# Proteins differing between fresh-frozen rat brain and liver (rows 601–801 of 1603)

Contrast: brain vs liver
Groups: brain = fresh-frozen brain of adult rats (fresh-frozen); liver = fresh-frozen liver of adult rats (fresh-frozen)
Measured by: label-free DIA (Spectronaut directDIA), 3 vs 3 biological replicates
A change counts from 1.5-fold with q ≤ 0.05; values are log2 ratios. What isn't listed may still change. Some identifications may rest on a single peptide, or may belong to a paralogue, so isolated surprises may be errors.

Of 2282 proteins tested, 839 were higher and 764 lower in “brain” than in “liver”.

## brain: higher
Ptpn11 — +1.6, 3/3 agree, q=0.0005
Mcts1 — +1.6, 3/3 agree, q=0.002
Myo1d — +1.6, 3/3 agree, q=0.01
Arpc1a — +1.6, 3/3 agree, q=0.003
Lgals1 — +1.6, 3/3 agree, q=0.02
Dctn2 — +1.6, 3/3 agree, q=0.0004
Capn2 — +1.6, 3/3 agree, q=0.0007
Inpp1 — +1.6, 3/3 agree, q=0.002
Prkaca — +1.6, 3/3 agree, q=0.0008
Atxn10 — +1.6, 3/3 agree, q=0.003
Vdac3 — +1.6, 3/3 agree, q=0.0003
Pdha1 — +1.6, 3/3 agree, q=0.0003
Rap1a — +1.6, 3/3 agree, q=0.001
Dctn1 — +1.6, 3/3 agree, q=0.0005
Pdk2 — +1.6, 2/2 agree, q=0.003
Hdhd2 — +1.6, 3/3 agree, q=0.0007
Map2k2 — +1.6, 3/3 agree, q=0.001
Yes1 — +1.6, 3/3 agree, q=0.001
Ppp2r1a — +1.6, 3/3 agree, q=0.0004
Atp1b3 — +1.6, 2/2 agree, q=0.002
Rab10 — +1.6, 2/2 agree, q=0.005
Reep5 — +1.5, 3/3 agree, q=0.002
Csnk2b — +1.5, 3/3 agree, q=0.0004
Skp1 — +1.5, 3/3 agree, q=0.001
Sfxn3 — +1.5, 2/2 agree, q=0.002
Agk — +1.5, 2/2 agree, q=0.006
Napa — +1.5, 3/3 agree, q=0.0004
Pdhb — +1.5, 3/3 agree, q=0.0003
Dlat — +1.5, 3/3 agree, q=0.0004
Ube2n — +1.5, 3/3 agree, q=0.0005
Cdc42 — +1.5, 3/3 agree, q=0.0004
Gnas — +1.5, 3/3 agree, q=0.0007
Clta — +1.5, 3/3 agree, q=0.0008
Abat — +1.5, 3/3 agree, q=0.0003
Arl6ip5 — +1.4, 3/3 agree, q=0.001
Uqcr10 — +1.4, 2/2 agree, q=0.003
Pgam1 — +1.4, 3/3 agree, q=0.0004
Ipo5 — +1.4, 2/2 agree, q=0.003
Ilf2 — +1.4, 2/2 agree, q=0.006
Cul1 — +1.4, 2/2 agree, q=0.009
Usp14 — +1.4, 2/2 agree, q=0.002
Gmfb — +1.4, 2/2 agree, q=0.002
Pgam2 — +1.4, 3/3 agree, q=0.0004
Myo6 — +1.4, 2/2 agree, q=0.007
Tmx2 — +1.4, 2/2 agree, q=0.009
Ipo7 — +1.4, 3/3 agree, q=0.0007
Atp2a1 — +1.4, 3/3 agree, q=0.002
Cpne5 — +1.4, 2/2 agree, q=0.03
Ensa — +1.4, 3/3 agree, q=0.002
Atp2a3 — +1.4, 3/3 agree, q=0.004

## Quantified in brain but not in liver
Slc2a3 — 3/3 replicates
Enpp6 — 3/3 replicates
Slc30a3 — 3/3 replicates
Dpp10 — 3/3 replicates
Tmem65 — 3/3 replicates
Acsbg1 — 3/3 replicates
Kcna2 — 3/3 replicates
Hepacam — 3/3 replicates
Hdgfl3 — 3/3 replicates
Ddah2 — 3/3 replicates
Atl1 — 3/3 replicates
Rtn1 — 3/3 replicates
Cyth2/Cyth1/Cyth3 — 3/3 replicates
Gnb5 — 3/3 replicates
Sirt5 — 3/3 replicates
Scamp5 — 3/3 replicates
Gnaz — 3/3 replicates
Cplx1 — 3/3 replicates
Ndrg3 — 3/3 replicates
Phf24 — 3/3 replicates
Fbxo2 — 3/3 replicates
Adam22 — 3/3 replicates
Acot9 — 3/3 replicates
Tuba8 — 3/3 replicates
Nrgn — 3/3 replicates
Phyhipl — 3/3 replicates
Myh10 — 3/3 replicates
Stk39 — 3/3 replicates
S100a16 — 3/3 replicates
Actr3b — 3/3 replicates
Ermn — 3/3 replicates
Dnm3 — 3/3 replicates
Folh1 — 3/3 replicates
Abi2 — 3/3 replicates
Gpr158 — 3/3 replicates
Rab4a — 3/3 replicates
Kcnd2 — 3/3 replicates
Slc12a2 — 3/3 replicates
Tmod2 — 3/3 replicates
Pi4ka — 3/3 replicates
Slc6a1 — 3/3 replicates
Iqsec2 — 3/3 replicates
Ncam2 — 3/3 replicates
Gprc5b — 3/3 replicates
Acyp2 — 3/3 replicates
Gdap1l1 — 3/3 replicates
Svip — 3/3 replicates
Srcin1 — 3/3 replicates
Pip4k2a — 3/3 replicates
Atp6v1d — 3/3 replicates
Dnajc5 — 3/3 replicates

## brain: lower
Prdx1 — -1.8, 3/3 agree, q=0.0007
Mug1 — -1.8, 3/3 agree, q=0.0003
Serpina3l — -1.8, 3/3 agree, q=0.0007
Msra — -1.8, 3/3 agree, q=0.0004
Gk — -1.8, 3/3 agree, q=0.0005
Galk1 — -1.8, 3/3 agree, q=0.0004
Mogs — -1.8, 2/2 agree, q=0.002
Acbd5 — -1.8, 2/2 agree, q=0.01
Ddost — -1.8, 3/3 agree, q=0.0002
Rpn2 — -1.8, 3/3 agree, q=0.0002
Ssr4 — -1.8, 3/3 agree, q=0.0003
Bckdhb — -1.8, 3/3 agree, q=0.0003
Gcsh — -1.8, 3/3 agree, q=0.0006
Faah — -1.7, 2/2 agree, q=0.002
Acat1 — -1.7, 3/3 agree, q=0.001
Coq9 — -1.7, 3/3 agree, q=0.0004
C9 — -1.7, 2/2 agree, q=0.005
Slc25a20 — -1.7, 3/3 agree, q=0.0002
Fga — -1.7, 3/3 agree, q=0.003
Por — -1.7, 3/3 agree, q=0.0002
Rps21 — -1.7, 3/3 agree, q=0.0002
Tmed5 — -1.7, 2/2 agree, q=0.002
Lap3 — -1.7, 3/3 agree, q=0.002
C3 — -1.7, 3/3 agree, q=0.0006
Hadhb — -1.7, 3/3 agree, q=0.0003
Fau — -1.6, 3/3 agree, q=0.0002
Serpina3k — -1.6, 3/3 agree, q=0.0004
Lman2 — -1.6, 3/3 agree, q=0.0004
Hadha — -1.6, 3/3 agree, q=0.0004
Rpl31 — -1.6, 3/3 agree, q=0.0002
Snd1 — -1.6, 3/3 agree, q=0.0002
Rpl24 — -1.6, 3/3 agree, q=0.0004
Rplp2 — -1.6, 3/3 agree, q=0.0003
Tmed9 — -1.6, 3/3 agree, q=0.0004
Gpd1 — -1.6, 3/3 agree, q=0.0008
Hibadh — -1.6, 3/3 agree, q=0.0008
Rpl19 — -1.6, 3/3 agree, q=0.0003
Apoa1 — -1.6, 3/3 agree, q=0.0004
Dbt — -1.6, 3/3 agree, q=0.0003
Yipf5 — -1.6, 2/2 agree, q=0.03
Rpl36l3 — -1.6, 2/2 agree, q=0.002
Mmut — -1.5, 3/3 agree, q=0.002
Psmg1 — -1.5, 2/2 agree, q=0.006
Cbs — -1.5, 3/3 agree, q=0.002
Hmgcs1 — -1.5, 3/3 agree, q=0.02
Tbl2 — -1.5, 2/2 agree, q=0.008
Carhsp1 — -1.5, 3/3 agree, q=0.003
A1m — -1.5, 3/3 agree, q=0.0009
Glud1 — -1.5, 3/3 agree, q=0.003
Myh9 — -1.5, 3/3 agree, q=0.0004

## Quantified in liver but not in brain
Acad10 — 3/3 replicates
Ces1e — 3/3 replicates
Pdzk1 — 3/3 replicates
Decr2 — 3/3 replicates
Lactb — 3/3 replicates
Mbl1 — 3/3 replicates
H6pd — 3/3 replicates
Apcs — 3/3 replicates
Ilvbl — 3/3 replicates
Gnpnat1 — 3/3 replicates
Cyp3a2 — 3/3 replicates
Prodh2 — 3/3 replicates
Dpp4 — 3/3 replicates
Serpinc1 — 3/3 replicates
Fkbp11 — 3/3 replicates
Gstt1 — 3/3 replicates
A1cf — 3/3 replicates
Aadac — 3/3 replicates
Agxt — 3/3 replicates
Psmb9 — 3/3 replicates
Aspg — 3/3 replicates
Cesl1 — 3/3 replicates
Ssr3 — 3/3 replicates
Ces1c — 3/3 replicates
F11r — 3/3 replicates
Ugt2b1 — 3/3 replicates
Pigr — 3/3 replicates
Cyp27a1 — 3/3 replicates
Acsm2 — 3/3 replicates
Tpmt — 3/3 replicates
Rmdn2 — 3/3 replicates
Mbl2 — 3/3 replicates
Ctsh — 3/3 replicates
Gas2 — 3/3 replicates
Slco1a4 — 3/3 replicates
G6pc1 — 3/3 replicates
P81827 Urinary protein 1 — 3/3 replicates
Cyp2a2 — 3/3 replicates
Cyp2b12 — 3/3 replicates
Afm — 3/3 replicates
Tor1aip2 — 3/3 replicates
Gpt2 — 3/3 replicates
Gusb — 3/3 replicates
Eppk1 — 3/3 replicates
Plbd1 — 3/3 replicates
C5h1orf50 — 3/3 replicates
Kng1 — 3/3 replicates
Thrsp — 3/3 replicates
Acot12 — 3/3 replicates
Psmb10 — 3/3 replicates